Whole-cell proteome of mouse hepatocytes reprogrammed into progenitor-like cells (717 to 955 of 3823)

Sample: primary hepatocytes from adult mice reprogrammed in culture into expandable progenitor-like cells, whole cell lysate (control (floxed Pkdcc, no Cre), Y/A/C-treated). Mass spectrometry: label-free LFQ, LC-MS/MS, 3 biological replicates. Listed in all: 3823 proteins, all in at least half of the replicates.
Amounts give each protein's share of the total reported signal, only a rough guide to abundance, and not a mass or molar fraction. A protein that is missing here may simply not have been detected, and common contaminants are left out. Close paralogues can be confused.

Splicing factor 3B subunit 1 (Sf3b1): 0.027%; Importin-5 (Ipo5): 0.027%; Arylsulfatase A (Arsa): 0.027%; Nascent polypeptide-associated complex subunit alpha, muscle-specific form (Naca): 0.027%; Arylsulfatase B (Arsb): 0.026%; Na(+)/H(+) exchange regulatory cofactor NHE-RF1 (Nherf1): 0.026%; Large ribosomal subunit protein eL22 (Rpl22): 0.026%; Translin-associated protein X (Tsnax): 0.026%.
Cytoplasmic dynein 1 light intermediate chain 1 (Dync1li1): 0.026%; Cytochrome c oxidase subunit 4 isoform 1, mitochondrial (Cox4i1): 0.026%; Acidic leucine-rich nuclear phosphoprotein 32 family member B (Anp32b): 0.026%; Multifunctional methyltransferase subunit TRM112-like protein (Trmt112): 0.026%; 6-phosphogluconolactonase (Pgls): 0.026%; 26S proteasome regulatory subunit 8 (Psmc5): 0.026%; Prothymosin alpha (Ptma): 0.026%; Splicing factor 3B subunit 3 (Sf3b3): 0.026%.
Testin (Tes): 0.026%; N-acetyltaurine hydrolase (Pter): 0.026%; UMP-CMP kinase (Cmpk1): 0.026%; Sialate O-acetylesterase (Siae): 0.026%; Small ribosomal subunit protein eS27-like (Rps27l): 0.025%; Phenylalanine--tRNA ligase alpha subunit (Farsa): 0.025%; PDZ and LIM domain protein 5 (Pdlim5): 0.025%; Vacuolar protein sorting-associated protein 26A (Vps26a): 0.025%.
Y-box-binding protein 1 (Ybx1): 0.025%; Phosphoribosylformylglycinamidine synthase (Pfas): 0.025%; Tubulin--tyrosine ligase-like protein 12 (Ttll12): 0.025%; Histidine--tRNA ligase, cytoplasmic (Hars1): 0.025%; NHP2-like protein 1 (Snu13): 0.025%; Dynein light chain 2, cytoplasmic (Dynll2): 0.025%; Inorganic pyrophosphatase 2, mitochondrial (Ppa2): 0.025%; Protein S100-A10 (S100a10): 0.025%.
5'(3')-deoxyribonucleotidase, cytosolic type (Nt5c): 0.025%; Cytochrome b-c1 complex subunit Rieske, mitochondrial (Uqcrfs1): 0.025%; Unconventional myosin-Ib (Myo1b): 0.025%; D-beta-hydroxybutyrate dehydrogenase, mitochondrial (Bdh1): 0.025%; Hexokinase-1 (Hk1): 0.024%; Stalled ribosome sensor GCN1 (Gcn1): 0.024%; 26S proteasome non-ATPase regulatory subunit 1 (Psmd1): 0.024%; Galactokinase (Galk1): 0.024%.
Dipeptidyl peptidase 4 (Dpp4): 0.024%; Pterin-4-alpha-carbinolamine dehydratase (Pcbd1): 0.024%; Large ribosomal subunit protein eL34 (Rpl34): 0.024%; Heterogeneous nuclear ribonucleoprotein U-like protein 2 (Hnrnpul2): 0.024%; Serine/arginine repetitive matrix protein 2 (Srrm2): 0.024%; Glycine dehydrogenase (decarboxylating), mitochondrial (Gldc): 0.024%; Sulfotransferase 1C2 (Sult1c2): 0.024%; Dihydropyrimidinase-related protein 3 (Dpysl3): 0.024%.
General vesicular transport factor p115 (Uso1): 0.024%; 3'(2'),5'-bisphosphate nucleotidase 1 (Bpnt1): 0.024%; Serrate RNA effector molecule homolog (Srrt): 0.024%; Ras-related GTP-binding protein C (Rragc): 0.024%; Transmembrane emp24 domain-containing protein 7 (Tmed7): 0.024%; Small nuclear ribonucleoprotein-associated protein B (Snrpb/Snrpn): 0.024%; Large ribosomal subunit protein eL42 (Rpl36a): 0.024%; Endoplasmic reticulum resident protein 44 (Erp44): 0.024%.
Histone H1.5 (H1-5): 0.024%; Mitochondrial import inner membrane translocase subunit Tim8 A (Timm8a1): 0.024%; Tripeptidyl-peptidase 2 (Tpp2): 0.024%; Prenylcysteine oxidase 1 (Pcyox1): 0.023%; Putative hydrolase DDAH2 (Ddah2): 0.023%; SUMO-conjugating enzyme UBC9 (Ube2i): 0.023%; Xaa-Pro dipeptidase (Pepd): 0.023%; 3-ketoacyl-CoA thiolase A, peroxisomal (Acaa1a): 0.023%.
ELAV-like protein 1 (Elavl1): 0.023%; Hsp90 co-chaperone Cdc37 (Cdc37): 0.023%; Protein canopy homolog 2 (Cnpy2): 0.023%; Ester hydrolase C11orf54 homolog (Q91V76): 0.023%; V-type proton ATPase subunit E 1 (Atp6v1e1): 0.023%; Eukaryotic translation initiation factor 4B (Eif4b): 0.023%; Regucalcin (Rgn): 0.023%; Eukaryotic translation initiation factor 3 subunit L (Eif3l): 0.023%.
Flavin reductase (NADPH) (Blvrb): 0.023%; Serine/arginine-rich splicing factor 6 (Srsf6): 0.023%; Lysosomal Pro-X carboxypeptidase (Prcp): 0.023%; Ubiquitin-conjugating enzyme E2 L3 (Ube2l3): 0.023%; Barrier-to-autointegration factor (Banf1): 0.023%; Ribose-phosphate pyrophosphokinase 2 (Prps2): 0.023%; Glyoxylate reductase/hydroxypyruvate reductase (Grhpr): 0.023%; Eukaryotic translation initiation factor 3 subunit E (Eif3e): 0.023%.
Phosphoserine phosphatase (Psph): 0.022%; Protein transport protein Sec23A (Sec23a): 0.022%; Hydroxymethylglutaryl-CoA synthase, mitochondrial (Hmgcs2): 0.022%; Lipoamide acyltransferase component of branched-chain alpha-keto acid dehydrogenase complex, mitochondrial (Dbt): 0.022%; Histone-binding protein RBBP7 (Rbbp7): 0.022%; V-type proton ATPase 116 kDa subunit a 1 (Atp6v0a1): 0.022%; Isocitrate dehydrogenase [NAD] subunit gamma 1, mitochondrial (Idh3g): 0.022%; GMP synthase [glutamine-hydrolyzing] (Gmps): 0.022%.
Thyroid hormone receptor-associated protein 3 (Thrap3): 0.022%; Pre-mRNA-processing factor 19 (Prpf19): 0.022%; RuvB-like 2 (Ruvbl2): 0.022%; Sphingosine-1-phosphate lyase 1 (Sgpl1): 0.022%; Nucleosome assembly protein 1-like 4 (Nap1l4): 0.022%; Glycogen phosphorylase, brain form (Pygb): 0.022%; Pyrroline-5-carboxylate reductase 2 (Pycr2): 0.022%; ATPase family AAA domain-containing protein 3A (Atad3a): 0.022%.
Dihydropteridine reductase (Qdpr): 0.022%; MYG1 exonuclease (Myg1): 0.022%; RNA-binding protein 14 (Rbm14): 0.022%; Drebrin (Dbn1): 0.022%; Microtubule-associated protein RP/EB family member 1 (Mapre1): 0.022%; 1,5-anhydro-D-fructose reductase (Akr1e2): 0.022%; Ras-related protein Rab-6A (Rab6a/Rab6b): 0.022%; Calpain-1 catalytic subunit (Capn1): 0.022%.
Large ribosomal subunit protein eL29 (Rpl29): 0.022%; Cytochrome b-c1 complex subunit 7 (Uqcrb): 0.022%; Coronin-1C (Coro1c): 0.022%; CD63 antigen (Cd63): 0.022%; 26S proteasome non-ATPase regulatory subunit 7 (Psmd7): 0.021%; Small ribosomal subunit protein uS14 (Rps29): 0.021%; Proteasome subunit beta type-2 (Psmb2): 0.021%; BAG family molecular chaperone regulator 3 (Bag3): 0.021%.
Small ribosomal subunit protein eS28 (Rps28): 0.021%; Exportin-1 (Xpo1): 0.021%; Transmembrane glycoprotein NMB (Gpnmb): 0.021%; DNA repair nuclease/redox regulator APEX1 (Apex1): 0.021%; RuvB-like 1 (Ruvbl1): 0.021%; Phosphatidylinositol-3-phosphatase SAC1 (Sacm1l): 0.021%; Persulfide dioxygenase ETHE1, mitochondrial (Ethe1): 0.021%; Multifunctional procollagen lysine hydroxylase and glycosyltransferase LH3 (Plod3): 0.021%.
Alpha-galactosidase A (Gla): 0.021%; Lysosomal acid glucosylceramidase (Gba1): 0.021%; Leucyl-cystinyl aminopeptidase (Lnpep): 0.021%; Lysosomal acid lipase/cholesteryl ester hydrolase (Lipa): 0.021%; Sterol carrier protein 2 (Scp2): 0.021%; Calponin-2 (Cnn2): 0.021%; Glutathione peroxidase 1 (Gpx1): 0.021%; Dynactin subunit 1 (Dctn1): 0.021%.
Splicing factor 3A subunit 1 (Sf3a1): 0.021%; Alpha-soluble NSF attachment protein (Napa): 0.021%; Carboxylic ester hydrolase (Ces2g): 0.021%; Eukaryotic peptide chain release factor GTP-binding subunit ERF3A (Gspt1): 0.021%; Heterogeneous nuclear ribonucleoprotein U-like protein 1 (Hnrnpul1): 0.021%; Farnesyl pyrophosphate synthase (Fdps): 0.021%; Activator of 90 kDa heat shock protein ATPase homolog 1 (Ahsa1): 0.021%; Cytochrome c1, heme protein, mitochondrial (Cyc1): 0.021%.
Tight junction protein 1 (Tjp1): 0.021%; Enhancer of rudimentary homolog (Erh): 0.021%; Interleukin enhancer-binding factor 3 (Ilf3): 0.021%; Peptidyl-prolyl cis-trans isomerase D (Ppid): 0.021%; Serine/arginine-rich splicing factor 3 (Srsf3): 0.021%; U1 small nuclear ribonucleoprotein 70 kDa (Snrnp70): 0.021%; Ubiquitin carboxyl-terminal hydrolase 9X (Usp9x): 0.02%; Ras GTPase-activating-like protein IQGAP2 (Iqgap2): 0.02%.
Delta(3,5)-Delta(2,4)-dienoyl-CoA isomerase, mitochondrial (Ech1): 0.02%; Serine hydroxymethyltransferase, cytosolic (Shmt1): 0.02%; Nucleoside diphosphate kinase A (Nme1): 0.02%; Myelin expression factor 2 (Myef2): 0.02%; Prostaglandin reductase-3 (Ptgr3): 0.02%; MICOS complex subunit Mic19 (Chchd3): 0.02%; Protein NipSnap homolog 3B (Nipsnap3b): 0.02%; Acyl carrier protein, mitochondrial (Ndufab1): 0.02%.
Nuclear transport factor 2 (Nutf2): 0.02%; Eukaryotic translation initiation factor 3 subunit F (Eif3f): 0.02%; SUMO-activating enzyme subunit 2 (Uba2): 0.02%; RNA-binding protein FUS (Fus): 0.02%; Regulator of nonsense transcripts 1 (Upf1): 0.02%; Proteasome activator complex subunit 2 (Psme2): 0.02%; Unconventional myosin-XVIIIa (Myo18a): 0.02%; Chromobox protein homolog 3 (Cbx3): 0.02%.
Peroxisomal multifunctional enzyme type 2 (Hsd17b4): 0.02%; Sorbitol dehydrogenase (Sord): 0.02%; Proteasome subunit alpha type-2 (Psma2): 0.02%; Zyxin (Zyx): 0.02%; Triokinase/FMN cyclase (Tkfc): 0.02%; Splicing factor U2AF 65 kDa subunit (U2af2): 0.02%; Guanine nucleotide-binding protein G(I)/G(S)/G(T) subunit beta-1 (Gnb1): 0.019%; Mitochondrial fission 1 protein (Fis1): 0.019%.
Lupus La protein homolog (Ssb): 0.019%; Short/branched chain specific acyl-CoA dehydrogenase, mitochondrial (Acadsb): 0.019%; Transmembrane protein 43 (Tmem43): 0.019%; AP-3 complex subunit beta-1 (Ap3b1): 0.019%; Protein HTATIP2 (Htatip2): 0.019%; ATP-binding cassette sub-family C member 3 (Abcc3): 0.019%; Centromere protein V (Cenpv): 0.019%; Splicing factor 3B subunit 2 (Sf3b2): 0.019%.
Large ribosomal subunit protein bL12m (Mrpl12): 0.019%; Signal recognition particle subunit SRP72 (Srp72): 0.019%; Tumor protein D54 (Tpd52l2): 0.019%; N-acetylneuraminate-9-phosphate synthase (Nans): 0.019%; Endoribonuclease LACTB2 (Lactb2): 0.019%; Liprin-beta-1 (Ppfibp1): 0.019%; 26S proteasome regulatory subunit 4 (Psmc1): 0.019%; Myotrophin (Mtpn): 0.019%.
Proteasome subunit beta type-5 (Psmb5): 0.019%; ATP synthase F(0) complex subunit g, mitochondrial (Atp5mg): 0.019%; ATP-dependent (S)-NAD(P)H-hydrate dehydratase (Naxd): 0.019%; Deaminated glutathione amidase (Nit1): 0.019%; Platelet-activating factor acetylhydrolase IB subunit beta (Pafah1b1): 0.019%; Actin-related protein 2/3 complex subunit 3 (Arpc3): 0.019%; RNA binding motif protein, X-linked-like-1 (Rbmxl1): 0.019%; Tyrosine-protein phosphatase non-receptor type 11 (Ptpn11): 0.019%.
Tropomodulin-3 (Tmod3): 0.019%; Sorcin (Sri): 0.019%; Isobutyryl-CoA dehydrogenase, mitochondrial (Acad8): 0.019%; Mitochondrial inner membrane m-AAA protease component AFG3L2 (Afg3l2): 0.019%; 3-mercaptopyruvate sulfurtransferase (Mpst): 0.019%; Guanine nucleotide-binding protein G(I)/G(S)/G(O) subunit gamma-12 (Gng12): 0.019%; Nicotinamide phosphoribosyltransferase (Nampt): 0.019%; Enoyl-CoA delta isomerase 2 (Eci2): 0.019%.
Clathrin light chain A (Clta): 0.019%; Integrin beta-1 (Itgb1): 0.018%; Eukaryotic translation initiation factor 3 subunit M (Eif3m): 0.018%; Serum paraoxonase/lactonase 3 (Pon3): 0.018%; Mitochondrial import receptor subunit TOM70 (Tomm70): 0.018%; UDP-glucuronosyltransferase (Ugt2b35): 0.018%; Delta-aminolevulinic acid dehydratase (Alad): 0.018%; Poly(rC)-binding protein 2 (Pcbp2): 0.018%.
Protein RCC2 (Rcc2): 0.018%; Cold shock domain-containing protein E1 (Csde1): 0.018%; Adenylosuccinate lyase (Adsl): 0.018%; NADH-ubiquinone oxidoreductase 75 kDa subunit, mitochondrial (Ndufs1): 0.018%; Cytosolic 10-formyltetrahydrofolate dehydrogenase (Aldh1l1): 0.018%; DnaJ homolog subfamily A member 2 (Dnaja2): 0.018%; AP-2 complex subunit alpha-1 (Ap2a1): 0.018%; ADP-ribosylation factor-like protein 8A (Arl8a): 0.018%.
Procathepsin L (Ctsl): 0.018%; Xaa-Pro aminopeptidase 1 (Xpnpep1): 0.018%; Golgi apparatus protein 1 (Glg1): 0.018%; L-lactate dehydrogenase B chain (Ldhb): 0.018%; PDZ and LIM domain protein 1 (Pdlim1): 0.018%; Nucleosome assembly protein 1-like 1 (Nap1l1): 0.018%; Nuclear migration protein nudC (Nudc): 0.018%; Tubulin alpha-1C chain (Tuba1c): 0.018%.
Eukaryotic translation initiation factor 3 subunit H (Eif3h): 0.018%; ADP-ribosylation factor 4 (Arf4): 0.018%; Ran GTPase-activating protein 1 (Rangap1): 0.018%; Galectin-9 (Lgals9): 0.018%; Proteasome subunit beta type-3 (Psmb3): 0.018%; Basigin (Bsg): 0.018%; Endoplasmic reticulum-Golgi intermediate compartment protein 1 (Ergic1): 0.018%; SLIT-ROBO Rho GTPase-activating protein 2 (Srgap2): 0.018%.
Protein phosphatase 1 regulatory subunit 12A (Ppp1r12a): 0.018%; Translin (Tsn): 0.018%; Scaffold protein ILK (Ilk): 0.018%; Aldehyde dehydrogenase X, mitochondrial (Aldh1b1): 0.017%; Choline dehydrogenase, mitochondrial (Chdh): 0.017%; Casein kinase II subunit alpha (Csnk2a1): 0.017%; Proteasome subunit beta type-7 (Psmb7): 0.017%.